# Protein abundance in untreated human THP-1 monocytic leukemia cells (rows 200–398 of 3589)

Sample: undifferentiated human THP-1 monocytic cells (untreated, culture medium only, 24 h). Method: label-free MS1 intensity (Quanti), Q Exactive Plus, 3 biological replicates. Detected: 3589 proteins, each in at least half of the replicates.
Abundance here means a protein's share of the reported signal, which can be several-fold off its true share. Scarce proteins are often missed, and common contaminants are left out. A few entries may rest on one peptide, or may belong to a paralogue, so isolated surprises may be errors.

rank	gene	protein id	abundance (%)
200	RPS4X	P62701	0.1
201	SHMT2	P34897	0.099
202	CES1	P23141	0.099
203	PLIN3	O60664	0.099
204	IARS1	P41252	0.099
205	PAIRB_HUMAN	PAIRB_HUMAN	0.098
206	MCM4/MCM8	P33991	0.098
207	SF3B1	O75533	0.097
208	RPL3/RPL3L	P39023	0.096
209	RAB7A/FER1L6/OTOF	P51149	0.095
210	MATR3	P43243	0.095
211	EFTUD2	Q15029	0.094
212	LMAN2	Q12907	0.094
213	FABP5/FABP5P3	Q01469	0.094
214	GANAB	Q14697	0.093
215	NARS1	O43776	0.093
216	SH3BGRL	O75368	0.092
217	IDH1	O75874	0.091
218	H2AZ2/H2AZ1	Q71UI9	0.091
219	PSMA7	O14818	0.091
220	PRDX2	P32119	0.09
221	DDX5	P17844	0.09
222	SUB1	P53999	0.09
223	LAP3	P28838	0.09
224	ALDH2/ALDH1A1	P05091	0.089
225	PAICS	P22234	0.089
226	FSCN1	Q16658	0.089
227	PYGL/PYGM	P06737	0.088
228	PABPC4/PABPC4L	Q13310	0.088
229	AK2	P54819	0.088
230	RPS14	P62263	0.088
231	ATP6V1A	P38606	0.087
232	RPS8	P62241	0.086
233	EZR	P15311	0.086
234	COMT	P21964	0.086
235	ILF2	Q12905	0.086
236	PA2G4	Q9UQ80	0.085
237	FUS	P35637	0.085
238	PGLS	O95336	0.085
239	NAPRT	Q6XQN6	0.085
240	VDAC3	Q9Y277	0.084
241	RPS11	P62280	0.083
242	APRT	P07741	0.083
243	EIF5A/EIF5A2/EIF5AL1	P63241	0.082
244	ATP5F1A	P25705	0.082
245	NASP	P49321	0.082
246	AHCY	P23526	0.082
247	ARHGDIA	P52565	0.081
248	PTPN6	P29350	0.081
249	DARS1	P14868	0.081
250	RPL18	Q07020	0.08
251	DBI	P07108	0.08
252	RPL10L/RPL10	Q96L21	0.08
253	FUBP1/RXFP1	Q96AE4	0.08
254	EIF4G1	Q04637	0.08
255	RPL10A	P62906	0.08
256	RPS12	P25398	0.079
257	TARS1/TARS3	P26639	0.078
258	ACAT1	P24752	0.078
259	HNRNPH1	P31943	0.078
260	DHX15	O43143	0.078
261	ZMPSTE24	O75844	0.076
262	CACYBP	Q9HB71	0.076
263	TPR	P12270	0.076
264	H7C443	H7C443	0.076
265	TUBB4B	P68371	0.075
266	MCM5	P33992	0.075
267	LRRC59	Q96AG4	0.075
268	RPS20	P60866	0.075
269	HSPH1	Q92598	0.074
270	RPL5	P46777	0.074
271	NUP210	Q8TEM1	0.074
272	OLA1	Q9NTK5	0.074
273	CSE1L	P55060	0.073
274	YWHAE	P62258	0.073
275	ATP6V1B2/ATP6V1B1/DNM2	P21281	0.072
276	HSD17B4/SCP2D1	P51659	0.072
277	RPL17	P18621	0.072
278	FH	P07954	0.072
279	ARPC3	O15145	0.071
280	EEF1B2	P24534	0.071
281	LONP1	P36776	0.071
282	PNP/FAM151A	P00491	0.071
283	RPLP1	P05386	0.071
284	SNRNP200	O75643	0.071
285	MIF	P14174	0.071
286	DDOST	P39656	0.071
287	G6PD	P11413	0.071
288	IMPDH2	P12268	0.07
289	SSB	P05455	0.069
290	RAC2	P15153	0.069
291	HNRNPAB	Q99729	0.068
292	UBE2N/UBE2NL	P61088	0.068
293	SET	Q01105	0.068
294	PYCARD	Q9ULZ3	0.067
295	HEXB	P07686	0.067
296	SOD1	P00441	0.067
297	RPL23A	P62750	0.067
298	QPRT	Q15274	0.067
299	PSAT1	Q9Y617	0.067
300	RANBP1	P43487	0.066
301	SCP2	P22307	0.066
302	CORO1B	Q9BR76	0.066
303	NONO	Q15233	0.066
304	PSMA1	P25786	0.066
305	EEF1D	P29692	0.065
306	LARS1	Q9P2J5	0.065
307	PTPRC	P08575	0.064
308	GDI2	P50395	0.064
309	RPS5	P46782	0.064
310	SF3B3	Q15393	0.064
311	ASS1	P00966	0.064
312	MICAL1	Q8TDZ2	0.063
313	ST13/ST13P4/ST13P5	P50502	0.063
314	RPL13	P26373	0.062
315	ABR	Q12979	0.062
316	CBX3	Q13185	0.062
317	PSME2	Q9UL46	0.062
318	NXF1	Q9UBU9	0.061
319	EFHD2/EFHD1	Q96C19	0.061
320	COLGALT1	Q8NBJ5	0.061
321	CS	O75390	0.061
322	ATP5PO	P48047	0.061
323	HNRNPL	P14866	0.06
324	SLC3A2	P08195	0.06
325	PRDX3	P30048	0.06
326	EIF4A1	P60842	0.06
327	PSMC2	P35998	0.06
328	H3BNP9	H3BNP9	0.06
329	WARS1	P23381	0.06
330	SF3A1	Q15459	0.06
331	RPL11	P62913	0.06
332	PPIH	O43447	0.06
333	MAN2B1	O00754	0.06
334	RUVBL1	Q9Y265	0.059
335	IGF2BP2/IGF2BP1/IGF2BP3	Q9Y6M1	0.059
336	SPTAN1	Q13813	0.059
337	CAPRIN1	Q14444	0.059
338	MRPL13	Q9BYD1	0.059
339	EIF3C/EIF3CL	Q99613	0.059
340	YWHAB	P31946	0.059
341	ATP1A1/ATP1A3	P05023	0.059
342	GRB2	P62993	0.058
343	UQCRC2	P22695	0.058
344	PSMD11	O00231	0.058
345	CNPY3	Q9BT09	0.058
346	DPP3	Q9NY33	0.058
347	SNRPD2	P62316	0.057
348	RUVBL2	Q9Y230	0.057
349	EIF2S1	P05198	0.057
350	LTA4H	P09960	0.057
351	RPL27	P61353	0.057
352	COPB1	P53618	0.057
353	DPP7	Q9UHL4	0.057
354	ETFB	P38117	0.056
355	TBCA	O75347	0.056
356	RPN2	P04844	0.056
357	RPL13A	P40429	0.056
358	ACADM	P11310	0.056
359	COPB2	P35606	0.056
360	RTCB	Q9Y3I0	0.056
361	PABPC1/PABPC3	P11940	0.055
362	MAPRE1/MAPRE3	Q15691	0.055
363	SRP14	P37108	0.055
364	CYB5R3	P00387	0.055
365	KARS1	Q15046	0.055
366	RPL18A	Q02543	0.055
367	MAT2A/MAT1A	P31153	0.055
368	UQCRC1	P31930	0.054
369	MTDH	Q86UE4	0.054
370	RPL27A	P46776	0.054
371	KHDRBS1/KHDRBS2/KHDRBS3	Q07666	0.054
372	PLOD3	O60568	0.053
373	SRSF7	Q16629	0.053
374	TPP2	P29144	0.053
375	PTGES3	Q15185	0.053
376	ACO2	Q99798	0.053
377	RPS6KA1	Q15418	0.053
378	IARS2	Q9NSE4	0.053
379	ELAVL1/ELAVL2/ELAVL4	Q15717	0.053
380	PPA2	Q9H2U2	0.053
381	EPB41L5/GMFG	Q9HCM4	0.052
382	CDC42	P60953	0.052
383	YWHAQ	P27348	0.052
384	SF3B2	Q13435	0.052
385	TPT1	P13693	0.051
386	MYL12A/MYL12B	P19105	0.051
387	RPL9	P32969	0.051
388	PSMA5	P28066	0.051
389	PPP2R1A	P30153	0.051
390	ARHGEF2	Q92974	0.051
391	DDTL/DDT	A6NHG4	0.051
392	SRSF2/SRSF8	Q01130	0.05
393	LMNB2	Q03252	0.05
394	ECH1	Q13011	0.05
395	RCC2	Q9P258	0.05
396	YBX1	P67809	0.05
397	PSMB1	P20618	0.05
398	CYRIB	Q9NUQ9	0.05